# Metabolites of Candida albicans SC5314 cells exposed to low-dose micafungin (negative-mode LC-MS)

Candida albicans SC5314 cells were cultured on filters on RPMI-1640 agar at 37 °C with micafungin at one-sixteenth of the minimal inhibitory concentration. They were harvested at mid-logarithmic phase, and cell extracts were analysed by untargeted reversed-phase LC-MS in negative ion mode. Micafungin inhibits β-1,3-glucan synthase and so weakens the fungal cell wall.

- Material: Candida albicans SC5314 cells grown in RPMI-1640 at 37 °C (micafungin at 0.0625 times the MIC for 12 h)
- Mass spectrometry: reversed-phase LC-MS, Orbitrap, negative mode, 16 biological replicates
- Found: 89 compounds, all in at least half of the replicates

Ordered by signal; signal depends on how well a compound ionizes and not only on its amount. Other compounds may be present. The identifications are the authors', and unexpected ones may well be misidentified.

Xylitol; Glutamine; Isocitric acid; D-Malic acid; Gluconic acid; Citric acid; Pyroglutamic acid; Succinic acid; Histidine; myo-Inositol.
Aspartic acid; Asparagine; Arginine; Glutathione; O-Acetylserine; 3-Methyl-2-oxovaleric acid; Tyrosine; N-Acetylglutamic acid; Glyceric acid; Threonine.
Tryptophan; Serine; ADP; 4-Methyl-2-oxopentanoic acid; UMP; Phenylalanine; Glyceraldehyde; Valine; Isoleucine; Methionine.
Hypotaurine; 5-Aminolevulinic acid; Uridine; Glucuronolactone; Fumaric acid; Leucine; Pyridoxine; Proline; Arabinose; 3'-CMP.
AMP; N-Acetylalanine; Citrulline; Glycerol 2-phosphate; Xanthine; Lysine; Quinic acid; 3-Hydroxy-3-methylglutaric acid; Taurine; N-alpha-Acetyllysine.
2-Oxoglutaric acid; 3-Phosphoglyceric acid; Guanosine; 2-Aminoadipic acid; Glycolic acid; Glucose 6-phosphate or Fructose 6-phosphate; Malonic acid; N-Acetylglycine; 3-(2-Hydroxyphenyl)propanoic acid; Dihydroorotic acid.
UDP; Indole-3-acetic acid; Sucrose; CMP; Guanine; Cysteinesulfinic acid; Glyoxylic acid; 4-Acetamidobutanoic acid; 4-Coumaric acid; Glutaric acid.
Cysteine; Cystine; Hypoxanthine; Allantoin; 3-Hydroxyphenylacetic acid; Citramalic acid; 2',3'-Cyclic CMP; Cystathionine; 4-Hydroxybenzaldehyde; Hexose.
Uracil; beta-Alanine; N-Acetylaspartic acid; Azelaic acid; Uric acid; Cytidine; Urocanic acid; trans-Aconitic acid; N-Acetylleucine.

A pentitol annotated as xylitol dominates. Pentitol isomers are hard to tell apart by LC-MS, and C. albicans is known to make arabitol, so this annotation may cover it. Many of the next entries are TCA-cycle acids, including citrate, isocitrate, malate and succinate, along with glutamine, pyroglutamate and glutathione.